## Sterile20-like kinase, isoform F (Slik) in Drosophila melanogaster

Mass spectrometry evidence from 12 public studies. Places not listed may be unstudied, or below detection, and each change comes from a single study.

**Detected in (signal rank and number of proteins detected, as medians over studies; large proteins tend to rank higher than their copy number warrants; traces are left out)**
- head	#220 of 5300 (3 studies, 190 to 2700)
- S2R+ cells	#830 of 4200 (1 study)
- testis	#1600 of 5700 (1 study)
- S2 cells (Drosophila melanogaster with Cricket paralysis virus)	#810 of 1400 (1 study)
- S2 cells	#840 of 1400 (1 study)
- whole body	#1700 of 4300 (2 studies, 670 to 2800)
- larva	#2100 of 5000 (1 study)
- prepupa	#2600 of 6900 (1 study)

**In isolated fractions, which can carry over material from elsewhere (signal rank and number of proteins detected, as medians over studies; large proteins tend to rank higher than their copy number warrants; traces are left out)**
- L2-4 cells, final pellet	#550 of 3300 (1 study)
- L2-4 cells, chromatin	#780 of 3400 (1 study)
- S2 cells, lipid droplets	#940 of 4100 (1 study)
- L2-4 cells, soluble nuclear extract	#1000 of 3800 (1 study)

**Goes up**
- salm knockdown vs wild type [indirect flight muscles of adult Drosophila melanogaster]: 2.6-fold (n=2)

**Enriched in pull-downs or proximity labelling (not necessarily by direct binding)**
- poly(I:C) vs poly(C) [nucleic acid affinity pull-downs from lysates of Drosophila melanogaster S2 cells]: 6.9-fold (n=4)
- poly(A:U) vs poly(U) [nucleic acid affinity pull-downs from lysates of Drosophila melanogaster S2 cells]: 2.6-fold (n=3)